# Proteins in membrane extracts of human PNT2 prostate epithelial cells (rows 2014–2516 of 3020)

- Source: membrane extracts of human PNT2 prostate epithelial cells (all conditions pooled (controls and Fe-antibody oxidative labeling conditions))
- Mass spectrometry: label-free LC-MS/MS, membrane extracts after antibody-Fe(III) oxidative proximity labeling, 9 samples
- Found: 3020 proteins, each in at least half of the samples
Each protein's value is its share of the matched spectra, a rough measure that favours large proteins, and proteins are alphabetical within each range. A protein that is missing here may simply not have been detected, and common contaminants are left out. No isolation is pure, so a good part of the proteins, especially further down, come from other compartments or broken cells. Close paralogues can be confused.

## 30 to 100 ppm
AAK1 [Q2M2I8]: annotated in: cell membrane and membrane; ABHD13 [Q7L211]: annotated in: membrane; ABI1 [Q8IZP0]: annotated in: cytoplasm and nucleus; ACAD11 [Q709F0]: annotated in: peroxisome and mitochondrion; ACOT9 [Q9Y305]: annotated in: mitochondrion; ACTBL2 [Q562R1]: annotated in: cytoplasm and cytoskeleton; ACTG1 [P63261]: annotated in: cytoplasm and cytoskeleton; ACTL6A [O96019]: annotated in: nucleus; ADCY3 [O60266]: annotated in: cell membrane and cytoplasm; ADGRG6 [Q86SQ4]: annotated in: cell membrane; ADNP [Q9H2P0]: annotated in: nucleus and chromosome; ADRM1 [Q16186]: annotated in: cytoplasm and nucleus; AFG2B [Q9BVQ7]: annotated in: cytoplasm and cytoskeleton; AGRN [O00468]: annotated in: secreted and extracellular space; AHCY [P23526]: annotated in: cytoplasm and melanosome; AHCYL1 [O43865]: annotated in: endoplasmic reticulum and cytoplasm; AHR [P35869]: annotated in: cytoplasm and nucleus; AIMP1 [Q12904]: annotated in: nucleus and cytoplasm; AK2 [P54819]: annotated in: mitochondrion.
AKAP1 [Q92667]: annotated in: mitochondrion; ALDH1A3 [P47895]: annotated in: cytoplasm; ALDH7A1 [P49419]: annotated in: cytoplasm and cytosol; ALG10/ALG10B [Q5BKT4]: annotated in: endoplasmic reticulum; ALG3 [Q92685]: annotated in: endoplasmic reticulum; ALG6 [Q9Y672]: annotated in: endoplasmic reticulum; ANAPC1 [Q9H1A4]; ANKFY1 [Q9P2R3]: annotated in: cytoplasm and endosome membrane; ANTXR1 [Q9H6X2]: annotated in: cell membrane and cell projection; AP3B1 [O00203]: annotated in: cytoplasmic vesicle and clathrin-coated vesicle membrane; APPL1 [Q9UKG1]: annotated in: early endosome membrane and nucleus; ARCN1 [P48444]: annotated in: cytoplasm and Golgi; ARF5 [P84085]: annotated in: Golgi and cytoplasm; ARL6IP6 [Q8N6S5]: annotated in: nucleus; ARMC1 [Q9NVT9]: annotated in: cytoplasm and mitochondrion; ARPC5 [O15511]: annotated in: cytoplasm and cytoskeleton; ASPM [Q8IZT6]: annotated in: cytoplasm and cytoskeleton; ATF6B [Q99941]: annotated in: endoplasmic reticulum and nucleus; ATP6V1E1 [P36543]: annotated in: apical cell membrane and cytoplasmic vesicle.
ATP7A [Q04656]: annotated in: Golgi and cell membrane; ATRX [P46100]: annotated in: nucleus and chromosome; B3GNT3 [Q9Y2A9]: annotated in: Golgi; B4GALT3 [O60512]: annotated in: Golgi; B4GALT7 [Q9UBV7]: annotated in: Golgi; BAG5 [Q9UL15]; BAK1 [Q16611]: annotated in: mitochondrion; BCAS2 [O75934]: annotated in: nucleus and nucleolus; BCLAF1 [Q9NYF8]: annotated in: cytoplasm and nucleus; BET1 [O15155]: annotated in: endoplasmic reticulum and Golgi; BSCL2 [Q96G97]: annotated in: endoplasmic reticulum and lipid droplet; C8orf33 [Q9H7E9]; CARS2 [Q9HA77]: annotated in: mitochondrion; CAV2 [P51636]: annotated in: nucleus and cytoplasm; CBX3 [Q13185]: annotated in: nucleus; CCNB2 [O95067]; CCNY [Q8ND76]: annotated in: cell membrane and nucleus; CD164 [Q04900]: annotated in: lysosome and endosome membrane; CD320 [Q9NPF0]: annotated in: cell membrane.
CD47 [Q08722]: annotated in: cell membrane; CD55 [P08174]: annotated in: cell membrane and secreted; CD63 [P08962]: annotated in: cell membrane and lysosome; CDC16 [Q13042]: annotated in: cytoplasm and cytoskeleton; CDC20 [Q12834]: annotated in: cytoplasm and cytoskeleton; CDK12 [Q9NYV4]: annotated in: nucleus; CDK5RAP3 [Q96JB5]: annotated in: endoplasmic reticulum and cytoplasm; CERS1 [P27544]: annotated in: endoplasmic reticulum; CHLSN [Q9BRJ6]: annotated in: secreted; CHST3 [Q7LGC8]: annotated in: Golgi; CLDN4 [O14493]: annotated in: cell junction and tight junction; CLIC1 [O00299]: annotated in: nucleus and cytoplasm; CMAS [Q8NFW8]: annotated in: nucleus; CMSS1 [Q9BQ75]; CMTM7 [Q96FZ5]: annotated in: membrane; CNOT11 [Q9UKZ1]: annotated in: cytoplasm and nucleus; COG1 [Q8WTW3]: annotated in: Golgi; COG2 [Q14746]: annotated in: Golgi; COMTD1 [Q86VU5]: annotated in: membrane.
COPG2 [Q9UBF2]: annotated in: cytoplasm and cytosol; COPS2 [P61201]: annotated in: cytoplasm and nucleus; COX11 [Q9Y6N1]: annotated in: mitochondrion; COX7A2 [P14406]: annotated in: mitochondrion; CPSF2 [Q9P2I0]: annotated in: nucleus; CPSF6 [Q16630]: annotated in: nucleus and nucleoplasm; CPT2 [P23786]: annotated in: mitochondrion; CPVL [Q9H3G5]; CRTAP [O75718]: annotated in: secreted and extracellular space; CSNK1G2/CSNK1G1/CSNK1G3 [P78368]: annotated in: cytoplasm and cell cortex; CSNK2A1/CSNK2A3 [P68400]: annotated in: nucleus; CSNK2B [P67870]: annotated in: nucleus; CSTF1 [Q05048]: annotated in: nucleus; CTPS1 [P17812]: annotated in: cytoplasm and cytosol; CWC22 [Q9HCG8]: annotated in: nucleus; CYB561 [P49447]: annotated in: cytoplasmic vesicle and secretory vesicle; CYRIB [Q9NUQ9]: annotated in: membrane and mitochondrion; CYSRT1 [A8MQ03]: annotated in: cornified envelope; DAZAP1 [Q96EP5]: annotated in: cytoplasm and nucleus.
DCAKD [Q8WVC6]; DCUN1D5 [Q9BTE7]: annotated in: nucleus and cytoplasm; DDB1 [Q16531]: annotated in: cytoplasm and nucleus; DDX23 [Q9BUQ8]: annotated in: nucleus and chromosome; DDX28 [Q9NUL7]: annotated in: nucleus and mitochondrion; DDX49 [Q9Y6V7]: annotated in: nucleus and nucleolus; DDX60L [Q5H9U9]; DECR1 [Q16698]: annotated in: mitochondrion; DHX16 [O60231]: annotated in: nucleus and nucleoplasm; DHX8 [Q14562]: annotated in: nucleus; DLAT [P10515]: annotated in: mitochondrion; DLD [P09622]: annotated in: mitochondrion and nucleus; DNAJA3 [Q96EY1]: annotated in: mitochondrion and cytoplasm; DNAJB14 [Q8TBM8]: annotated in: endoplasmic reticulum and nucleus; DNAJC25 [Q9H1X3]: annotated in: membrane; DNAJC9 [Q8WXX5]: annotated in: nucleus and cytoplasm; DNTTIP2 [Q5QJE6]: annotated in: nucleus and nucleolus; DOLPP1 [Q86YN1]: annotated in: endoplasmic reticulum; EEFSEC [P57772]: annotated in: cytoplasm and nucleus.
EFCAB14 [O75071]; EI24 [O14681]: annotated in: nucleus and cytoplasm; EIF2B1 [Q14232]: annotated in: cytoplasm and cytosol; EIF3H [O15372]: annotated in: cytoplasm; EIF3K [Q9UBQ5]: annotated in: nucleus and cytoplasm; EIF4E2 [O60573]: annotated in: cytoplasm and p-body; EIF4H [Q15056]: annotated in: cytoplasm and perinuclear region; EIF5 [P55010]: annotated in: cytoplasm; ELAC2 [Q9BQ52]: annotated in: mitochondrion and nucleus; ELMOD2 [Q8IZ81]; EMC8 [O43402]: annotated in: endoplasmic reticulum; EMC9 [Q9Y3B6]: annotated in: endoplasmic reticulum; EMG1 [Q92979]: annotated in: nucleus and nucleolus; ENAH [Q8N8S7]: annotated in: cytoplasm and cytoskeleton; ENG [P17813]: annotated in: cell membrane; EPB41L1 [Q9H4G0]: annotated in: cytoplasm and cytoskeleton; EPB41L5 [Q9HCM4]: annotated in: cytoplasm and cell junction; EPHA1 [P21709]: annotated in: cell membrane; ERCC2 [P18074]: annotated in: nucleus and cytoplasm.
ERG28 [Q9UKR5]: annotated in: endoplasmic reticulum; ERLEC1 [Q96DZ1]: annotated in: endoplasmic reticulum; EXOSC3 [Q9NQT5]: annotated in: cytoplasm and nucleus; EXOSC6 [Q5RKV6]: annotated in: cytoplasm and nucleus; EXT1 [Q16394]: annotated in: Golgi and endoplasmic reticulum; FAM98A [Q8NCA5]; FARP1 [Q9Y4F1]: annotated in: cell membrane and synapse; FASTKD5 [Q7L8L6]: annotated in: mitochondrion; FHOD1 [Q9Y613]: annotated in: cytoplasm and cytoskeleton; FIGNL1 [Q6PIW4]: annotated in: nucleus and cytoplasm; FUNDC2 [Q9BWH2]: annotated in: mitochondrion and nucleus; FXYD5 [Q96DB9]: annotated in: cell membrane and basolateral cell membrane; FYTTD1 [Q96QD9]: annotated in: nucleus and nucleoplasm; G6PC3 [Q9BUM1]: annotated in: endoplasmic reticulum; GALNT6 [Q8NCL4]: annotated in: Golgi; GARS1 [P41250]: annotated in: cytoplasm and cell projection; GATAD2A [Q86YP4]: annotated in: nucleus and chromosome; GCDH [Q92947]: annotated in: mitochondrion; GET3 [O43681]: annotated in: cytoplasm and endoplasmic reticulum.
GGH [Q92820]: annotated in: secreted and extracellular space; GIT2 [Q14161]; GLT8D1 [Q68CQ7]: annotated in: membrane; GNA13 [Q14344]: annotated in: cell membrane and melanosome; GNA15 [P30679]; GOLM2 [Q6P4E1]: annotated in: membrane; GPAT4 [Q86UL3]: annotated in: endoplasmic reticulum; GPR108 [Q9NPR9]: annotated in: Golgi; GPR39 [O43194]: annotated in: cell membrane; GPS1 [Q13098]: annotated in: cytoplasm and nucleus; GRN [P28799]: annotated in: secreted and lysosome; H1-10 [Q92522]: annotated in: nucleus and chromosome; H2AX [P16104]: annotated in: nucleus and chromosome; HAX1 [O00165]: annotated in: mitochondrion and endoplasmic reticulum; HMOX1 [P09601]: annotated in: endoplasmic reticulum; HNRNPDL [O14979]: annotated in: nucleus and cytoplasm; HNRNPH3 [P31942]: annotated in: nucleus; HTRA2 [O43464]: annotated in: mitochondrion and endoplasmic reticulum; INTS5 [Q6P9B9]: annotated in: nucleus and cytoplasm.
INTS6 [Q9UL03]: annotated in: nucleus and chromosome; ISG15 [P05161]: annotated in: cytoplasm and secreted; IST1 [P53990]: annotated in: cytoplasmic vesicle and cytoplasm; ITGB6 [P18564]: annotated in: cell membrane and cell junction; ITGB8 [P26012]: annotated in: cell membrane; ITPRIP [Q8IWB1]: annotated in: cell membrane and nucleus; ITPRIPL2 [Q3MIP1]: annotated in: membrane; JAG2 [Q9Y219]: annotated in: membrane; KARS1 [Q15046]: annotated in: cytoplasm and cytosol; KCNK1 [O00180]: annotated in: cell membrane and recycling endosome; KCNMA1 [Q12791]: annotated in: cell membrane; KIF18B [Q86Y91]: annotated in: nucleus and cytoplasm; KIF2A [O00139]: annotated in: cytoplasm and cytoskeleton; KIRREL1 [Q96J84]: annotated in: cell membrane; KLHL15 [Q96M94]: annotated in: nucleus; LAD1 [O00515]: annotated in: secreted and extracellular space; LAMC1 [P11047]: annotated in: secreted and extracellular space; LAMTOR3 [Q9UHA4]: annotated in: late endosome membrane; LAMTOR5 [O43504]: annotated in: lysosome and cytoplasm.
LARS1 [Q9P2J5]: annotated in: cytoplasm; LEPROT [O15243]: annotated in: Golgi and endosome membrane; LIG3 [P49916]: annotated in: mitochondrion and nucleus; LIPA [P38571]: annotated in: lysosome; LMBRD1 [Q9NUN5]: annotated in: endoplasmic reticulum and lysosome; LMO7 [Q8WWI1]; LPGAT1 [Q92604]: annotated in: endoplasmic reticulum; LRATD2 [Q96KN1]; LSG1 [Q9H089]: annotated in: cytoplasm and endoplasmic reticulum; LTBR [P36941]: annotated in: membrane; LUZP1 [Q86V48]: annotated in: cytoplasm and cytoskeleton; LYPLA2 [O95372]: annotated in: cytoplasm; MAL [P21145]: annotated in: membrane and cell membrane; MAN2B1 [O00754]: annotated in: lysosome; MAP1S [Q66K74]: annotated in: nucleus and cytoplasm; MAP2K4 [P45985]: annotated in: cytoplasm and nucleus; MAP3K20 [Q9NYL2]: annotated in: cytoplasm and nucleus; MAPK3 [P27361]: annotated in: cytoplasm and nucleus; MARCHF6 [O60337]: annotated in: endoplasmic reticulum.
MARCKSL1 [P49006]: annotated in: cytoplasm and cytoskeleton; MARK3 [P27448]: annotated in: cell membrane and cell projection; MARVELD1 [Q9BSK0]: annotated in: cell membrane and cytoplasm; MCM3AP [O60318]: annotated in: nucleus and nuclear pore complex; MCM4 [P33991]: annotated in: nucleus and chromosome; MCM7 [P33993]: annotated in: nucleus and chromosome; MDH2 [P40926]: annotated in: mitochondrion; MED17 [Q9NVC6]: annotated in: nucleus; MED25 [Q71SY5]: annotated in: nucleus; MFSD3 [Q96ES6]: annotated in: membrane; MFSD4B [Q5TF39]: annotated in: apical cell membrane; MGAT5 [Q09328]: annotated in: Golgi and secreted; MGRN1 [O60291]: annotated in: early endosome and cytoplasm; MICB [Q29980]: annotated in: cell membrane; MPC1 [Q9Y5U8]: annotated in: mitochondrion; MPV17 [P39210]: annotated in: mitochondrion; MROH1 [Q8NDA8]: annotated in: lysosome; MRPL12 [P52815]: annotated in: mitochondrion; MRPL20 [Q9BYC9]: annotated in: mitochondrion.
MRPL22 [Q9NWU5]: annotated in: mitochondrion; MRPL23 [Q16540]: annotated in: mitochondrion; MRPL28 [Q13084]: annotated in: mitochondrion; MRPL38 [Q96DV4]: annotated in: mitochondrion; MRPL41 [Q8IXM3]: annotated in: mitochondrion; MRPL45 [Q9BRJ2]: annotated in: mitochondrion; MRPS17 [Q9Y2R5]: annotated in: mitochondrion; MRPS2 [Q9Y399]: annotated in: mitochondrion; MRPS22 [P82650]: annotated in: mitochondrion; MRPS26 [Q9BYN8]: annotated in: mitochondrion; MRPS27 [Q92552]: annotated in: cytoplasm and mitochondrion; MRS2 [Q9HD23]: annotated in: mitochondrion; MSH3 [P20585]; MSI1 [O43347]: annotated in: cytoplasm and nucleus; MSN [P26038]: annotated in: cell membrane and cytoplasm; MTARC2 [Q969Z3]: annotated in: mitochondrion and peroxisome; MTFP1 [Q9UDX5]: annotated in: mitochondrion; MYCBP2 [O75592]: annotated in: nucleus and cell projection; MYO19 [Q96H55]: annotated in: mitochondrion and cytoplasm.
MYO5A [Q9Y4I1]; MYORG [Q6NSJ0]: annotated in: nucleus and endoplasmic reticulum; NACA [E9PAV3]: annotated in: cytoplasm and nucleus; NARS1 [O43776]: annotated in: cytoplasm; NDUFA11 [Q86Y39]: annotated in: mitochondrion; NDUFA6 [P56556]: annotated in: mitochondrion; NDUFAB1 [O14561]: annotated in: mitochondrion; NDUFAF2 [Q8N183]: annotated in: mitochondrion; NDUFAF4 [Q9P032]: annotated in: mitochondrion and membrane; NDUFB7 [P17568]: annotated in: mitochondrion; NDUFS1 [P28331]: annotated in: mitochondrion; NDUFS3 [O75489]: annotated in: mitochondrion; NDUFS7 [O75251]: annotated in: mitochondrion; NDUFV1 [P49821]: annotated in: mitochondrion; NEK7 [Q8TDX7]: annotated in: nucleus and cytoplasm; NELFA [Q9H3P2]: annotated in: nucleus; NELFCD [Q8IXH7]: annotated in: nucleus; NGDN [Q8NEJ9]: annotated in: nucleus and nucleolus; NIPBL [Q6KC79]: annotated in: nucleus and chromosome.
NME3 [Q13232]: annotated in: mitochondrion and cytoplasm; NPC1 [O15118]: annotated in: late endosome membrane and lysosome; NRP1 [O14786]: annotated in: secreted and mitochondrion; NT5C3A [Q9H0P0]: annotated in: cytoplasm and endoplasmic reticulum; NTPCR [Q9BSD7]; NUCB2 [P80303]: annotated in: Golgi and membrane; NUS1 [Q96E22]: annotated in: endoplasmic reticulum; NVL [O15381]: annotated in: nucleus and nucleoplasm; OGFOD3 [Q6PK18]: annotated in: membrane; OPA3 [Q9H6K4]: annotated in: mitochondrion; OXCT1 [P55809]: annotated in: mitochondrion; OXSR1 [O95747]: annotated in: cytoplasm; P3H1 [Q32P28]: annotated in: endoplasmic reticulum and secreted; P3H2 [Q8IVL5]: annotated in: endoplasmic reticulum and sarcoplasmic reticulum; PABPN1 [Q86U42]: annotated in: nucleus and cytoplasm; PACC1 [Q9H813]: annotated in: cell membrane; PACSIN2 [Q9UNF0]: annotated in: cytoplasm and cytoskeleton; PAK4 [O96013]: annotated in: cytoplasm; PAM16 [Q9Y3D7]: annotated in: mitochondrion.
PARL [Q9H300]: annotated in: mitochondrion and nucleus; PARP9 [Q8IXQ6]: annotated in: cytoplasm and cytosol; PCM1 [Q15154]: annotated in: cytoplasm and cytoskeleton; PDCD6 [O75340]: annotated in: endoplasmic reticulum and cytoplasmic vesicle; PDIA5 [Q14554]: annotated in: endoplasmic reticulum; PDLIM5 [Q96HC4]: annotated in: postsynaptic density and presynapse; PEDS1 [A5PLL7]: annotated in: endoplasmic reticulum; PGD [P52209]: annotated in: cytoplasm; PIGB [Q92521]: annotated in: endoplasmic reticulum; PIK3R4 [Q99570]: annotated in: late endosome and cytoplasmic vesicle; PLCB3 [Q01970]: annotated in: cytoplasm and membrane; PLS1 [Q14651]: annotated in: cytoplasm and cell projection; PLS3 [P13797]: annotated in: cytoplasm; PNKP [Q96T60]: annotated in: nucleus and chromosome; POFUT1 [Q9H488]: annotated in: endoplasmic reticulum; POLR1B [Q9H9Y6]: annotated in: nucleus and nucleolus; POLR1E [Q9GZS1]: annotated in: nucleus and nucleolus; POLRMT [O00411]: annotated in: mitochondrion; POM121 [Q96HA1]: annotated in: nucleus and nuclear pore complex.
PPFIA1 [Q13136]: annotated in: cytoplasm and cell cortex; PPP1R10 [Q96QC0]: annotated in: nucleus and chromosome; PPP1R13L [Q8WUF5]: annotated in: cytoplasm and nucleus; PPP2R1B [P30154]; PPP2R5C [Q13362]: annotated in: nucleus and chromosome; PRCP [P42785]: annotated in: lysosome; PRDX6 [P30041]: annotated in: cytoplasm and lysosome; PRKCD [Q05655]: annotated in: cytoplasm and perinuclear region; PRMT1 [Q99873]: annotated in: nucleus and nucleoplasm; PRPF31 [Q8WWY3]: annotated in: nucleus and cajal body; PRPF38A [Q8NAV1]: annotated in: nucleus; PRPF40A [O75400]: annotated in: nucleus; PRPS2 [P11908]; PRRC2A [P48634]: annotated in: cytoplasm and nucleus; PRRG1 [O14668]: annotated in: membrane; PRSS8 [Q16651]: annotated in: cell membrane and secreted; PSMB4 [P28070]: annotated in: cytoplasm and nucleus; PSMD8 [P48556]; PSMF1 [Q92530]: annotated in: cytoplasm and endoplasmic reticulum.
PTPRE [P23469]: annotated in: cell membrane and cytoplasm; PTRH1 [Q86Y79]; PYCR2 [Q96C36]: annotated in: cytoplasm and mitochondrion; QSOX1 [O00391]: annotated in: Golgi and secreted; RAB11B [Q15907]: annotated in: recycling endosome membrane and cytoplasmic vesicle; RAB13 [P51153]: annotated in: cell membrane and cytoplasmic vesicle membrane; RAB6C [Q9H0N0]: annotated in: nucleus and cytoplasm; RAB9A [P51151]: annotated in: cell membrane and endoplasmic reticulum; RACGAP1 [Q9H0H5]: annotated in: nucleus and cytoplasm; RAE1 [P78406]: annotated in: cytoplasm and nucleus; RANBP1 [P43487]; RANBP6 [O60518]: annotated in: cytoplasm and nucleus; RBBP7 [Q16576]: annotated in: nucleus; RBM19 [Q9Y4C8]: annotated in: nucleus and nucleolus; RBM26 [Q5T8P6]; RBM27 [Q9P2N5]: annotated in: cytoplasm and nucleus; RBM34 [P42696]: annotated in: nucleus and nucleolus; RBM4 [Q9BWF3]: annotated in: nucleus and nucleolus; RBX1 [P62877]: annotated in: cytoplasm and nucleus.
RCN2 [Q14257]: annotated in: endoplasmic reticulum; REEP4 [Q9H6H4]: annotated in: endoplasmic reticulum; RELL1 [Q8IUW5]: annotated in: cell membrane; RETREG2 [Q8NC44]: annotated in: endoplasmic reticulum; RHBDD2 [Q6NTF9]: annotated in: Golgi; RHEB [Q15382]: annotated in: endomembrane system and lysosome; RICTOR [Q6R327]: annotated in: cell membrane and endoplasmic reticulum; RMND1 [Q9NWS8]: annotated in: mitochondrion; RNF149 [Q8NC42]: annotated in: membrane; RNF167 [Q9H6Y7]: annotated in: lysosome and endosome membrane; ROCK2 [O75116]: annotated in: cytoplasm and cell membrane; ROR1 [Q01973]: annotated in: membrane and cell projection; RP2 [O75695]: annotated in: cell membrane and cell projection; RPA2 [P15927]: annotated in: nucleus and pml body; RPA3 [P35244]: annotated in: nucleus; RPL26L1 [Q9UNX3]; RRP8 [O43159]: annotated in: nucleus and nucleolus; RSPRY1 [Q96DX4]: annotated in: secreted; RTN4R [Q9BZR6]: annotated in: cell membrane and membrane raft.
RTRAF [Q9Y224]: annotated in: nucleus and cytoplasm; SAR1B [Q9Y6B6]: annotated in: endoplasmic reticulum and Golgi; SARNP [P82979]: annotated in: nucleus; SBDS [Q9Y3A5]: annotated in: cytoplasm and nucleus; SCAP [Q12770]: annotated in: endoplasmic reticulum and Golgi; SDC4 [P31431]: annotated in: membrane and secreted; SDCBP [O00560]: annotated in: cell junction and focal adhesion; SEC24A [O95486]: annotated in: cytoplasmic vesicle and copii-coated vesicle membrane; SEC24D [O94855]: annotated in: cytoplasmic vesicle and copii-coated vesicle membrane; SEC61A2 [Q9H9S3]: annotated in: endoplasmic reticulum; SEH1L [Q96EE3]: annotated in: chromosome and centromere; SELENOK [Q9Y6D0]: annotated in: endoplasmic reticulum and cell membrane; SELENON [Q9NZV5]: annotated in: endoplasmic reticulum; SERINC2 [Q96SA4]: annotated in: cell membrane; SERPINB5 [P36952]: annotated in: secreted and extracellular space; SF3B6 [Q9Y3B4]: annotated in: nucleus; SGPP1 [Q9BX95]: annotated in: endoplasmic reticulum and cell membrane; SH3BP4 [Q9P0V3]: annotated in: membrane and clathrin-coated pit; SHPRH [Q149N8].
SIGIRR [Q6IA17]: annotated in: membrane; SKIC8 [Q9GZS3]: annotated in: nucleus and cytoplasm; SLC19A3 [Q9BZV2]: annotated in: membrane; SLC1A4 [P43007]: annotated in: membrane and melanosome; SLC20A2 [Q08357]: annotated in: cell membrane and apical cell membrane; SLC25A19 [Q9HC21]: annotated in: mitochondrion; SLC25A30 [Q5SVS4]: annotated in: mitochondrion; SLC29A3 [Q9BZD2]: annotated in: lysosome and late endosome membrane; SLC2A6 [Q9UGQ3]: annotated in: lysosome; SLC30A6 [Q6NXT4]: annotated in: Golgi; SLC31A1 [O15431]: annotated in: cell membrane and early endosome membrane; SLC7A6 [Q92536]: annotated in: cell membrane; SLC9A7 [Q96T83]: annotated in: Golgi and recycling endosome membrane; SMARCB1 [Q12824]: annotated in: nucleus; SMARCC2 [Q8TAQ2]: annotated in: nucleus; SMARCD2 [Q92925]: annotated in: nucleus; SMIM12 [Q96EX1]: annotated in: membrane; SMPD2 [O60906]: annotated in: cell membrane; SNRPE [P62304]: annotated in: cytoplasm and cytosol.
SNRPGP15 [A8MWD9]: annotated in: nucleus; SNX13 [Q9Y5W8]: annotated in: early endosome membrane; SNX2 [O60749]: annotated in: early endosome membrane and cell projection; SORD [Q00796]: annotated in: mitochondrion and cell projection; SPAG5 [Q96R06]: annotated in: cytoplasm and cytoskeleton; SPPL2A [Q8TCT8]: annotated in: late endosome membrane and lysosome; SPTLC3 [Q9NUV7]: annotated in: endoplasmic reticulum; SRC [P12931]: annotated in: cell membrane and mitochondrion; SRP14 [P37108]: annotated in: cytoplasm; SRRT [Q9BXP5]: annotated in: nucleus and nucleoplasm; SRSF11 [Q05519]: annotated in: nucleus; SRSF2 [Q01130]: annotated in: nucleus and nucleoplasm; SRSF6 [Q13247]: annotated in: nucleus; SRSF7 [Q16629]: annotated in: nucleus and cytoplasm; ST3GAL4 [Q11206]: annotated in: Golgi and secreted; STARD3NL [O95772]: annotated in: late endosome membrane; STK39 [Q9UEW8]: annotated in: cytoplasm and nucleus; STOM [P27105]: annotated in: cell membrane and cytoplasm; STX17 [P56962]: annotated in: endoplasmic reticulum and smooth endoplasmic reticulum membrane.
STXBP2 [Q15833]; STXBP6 [Q8NFX7]: annotated in: cytoplasm and membrane; SUCLA2 [Q9P2R7]: annotated in: mitochondrion; SUGT1 [Q9Y2Z0]: annotated in: cytoplasm and nucleus; SUMF2 [Q8NBJ7]: annotated in: endoplasmic reticulum; SURF6 [O75683]: annotated in: nucleus and nucleoplasm; SUZ12 [Q15022]: annotated in: nucleus; SYS1 [Q8N2H4]: annotated in: Golgi; TCF25 [Q9BQ70]: annotated in: nucleus and cytoplasm; TCOF1 [Q13428]: annotated in: nucleus and nucleolus; THOC5 [Q13769]: annotated in: nucleus and cytoplasm; THOC6 [Q86W42]: annotated in: nucleus; TIMM22 [Q9Y584]: annotated in: mitochondrion; TLCD1 [Q96CP7]: annotated in: cell membrane; TM2D3 [Q9BRN9]: annotated in: membrane; TMEM120A [Q9BXJ8]: annotated in: cell membrane and nucleus; TMEM179B [Q7Z7N9]: annotated in: membrane; TMEM222 [Q9H0R3]: annotated in: membrane and cell projection; TMEM237 [Q96Q45]: annotated in: membrane and cell projection.
TMEM259 [Q4ZIN3]: annotated in: endoplasmic reticulum; TMEM263 [Q8WUH6]: annotated in: membrane; TMEM30B [Q3MIR4]: annotated in: cell membrane; TMEM35B [Q8NCS4]: annotated in: membrane; TMEM38B [Q9NVV0]: annotated in: endoplasmic reticulum; TMEM41A [Q96HV5]: annotated in: membrane; TMEM62 [Q0P6H9]: annotated in: membrane; TMEM63A [O94886]: annotated in: lysosome and early endosome membrane; TMUB2 [Q71RG4]: annotated in: membrane; TNFRSF10A [O00220]: annotated in: cell membrane and membrane raft; TNFRSF21 [O75509]: annotated in: cell membrane; TNS3 [Q68CZ2]: annotated in: cell junction and focal adhesion; TPD52L2 [O43399]; TPR [P12270]: annotated in: nucleus and nuclear pore complex; TRA2B [P62995]: annotated in: nucleus; TRABD [Q9H4I3]; TRAM2 [Q15035]: annotated in: membrane; TSC2 [P49815]: annotated in: lysosome and cytoplasm; TSFM [P43897]: annotated in: mitochondrion.
TSPAN1 [O60635]: annotated in: cell membrane and lysosome; TSPAN14 [Q8NG11]: annotated in: cell membrane; TSPAN4 [O14817]: annotated in: cell membrane; TSPYL1 [Q9H0U9]: annotated in: nucleus and nucleolus; TTC7A [Q9ULT0]: annotated in: cytoplasm and cell membrane; TTYH3 [Q9C0H2]: annotated in: cell membrane; TUBB6 [Q9BUF5]: annotated in: cytoplasm and cytoskeleton; TUBGCP6 [Q96RT7]: annotated in: cytoplasm and cytoskeleton; TXNDC15 [Q96J42]: annotated in: cell projection and cilium membrane; TYSND1 [Q2T9J0]: annotated in: peroxisome; UBA52 [P62987]: annotated in: cytoplasm and nucleus; UBASH3B [Q8TF42]: annotated in: cytoplasm and nucleus; UBE4A [Q14139]: annotated in: cytoplasm; UBL3 [O95164]: annotated in: cell membrane; UCHL5 [Q9Y5K5]: annotated in: cytoplasm and nucleus; UCK2 [Q9BZX2]; UMPS [P11172]; UNC13D [Q70J99]: annotated in: cytoplasm and membrane; URGCP [Q8TCY9]: annotated in: cytoplasm and nucleus.
USE1 [Q9NZ43]: annotated in: endoplasmic reticulum; USP14 [P54578]: annotated in: cytoplasm and cell membrane; USP33 [Q8TEY7]: annotated in: cytoplasm and perinuclear region; USP34 [Q70CQ2]; USP8 [P40818]: annotated in: cytoplasm and nucleus; USP9X [Q93008]: annotated in: cytoplasm and cytosol; UTP3 [Q9NQZ2]: annotated in: nucleus and nucleolus; UXS1 [Q8NBZ7]: annotated in: Golgi; VKORC1 [Q9BQB6]: annotated in: endoplasmic reticulum; VPS18 [Q9P253]: annotated in: late endosome membrane and lysosome; VPS33A [Q96AX1]: annotated in: cytoplasmic vesicle and late endosome membrane; VPS35L [Q7Z3J2]: annotated in: membrane and endosome; VPS41 [P49754]: annotated in: endosome membrane and late endosome membrane; VPS52 [Q8N1B4]: annotated in: Golgi and endosome membrane; WASHC4 [Q2M389]: annotated in: early endosome; WDR82 [Q6UXN9]: annotated in: nucleus and chromosome; WLS [Q5T9L3]: annotated in: Golgi and cytoplasmic vesicle membrane; WNK1 [Q9H4A3]: annotated in: cytoplasm and nucleus; XPO4 [Q9C0E2]: annotated in: cytoplasm and nucleus.
XRCC1 [P18887]: annotated in: nucleus and chromosome; XXYLT1 [Q8NBI6]: annotated in: endoplasmic reticulum; YARS2 [Q9Y2Z4]: annotated in: mitochondrion; YIPF2 [Q9BWQ6]: annotated in: Golgi and late endosome membrane; YIPF4 [Q9BSR8]: annotated in: Golgi; YIPF5 [Q969M3]: annotated in: endoplasmic reticulum and Golgi; YWHAG [P61981]: annotated in: cytoplasm and cytosol; YWHAH [Q04917]; ZDHHC6 [Q9H6R6]: annotated in: endoplasmic reticulum.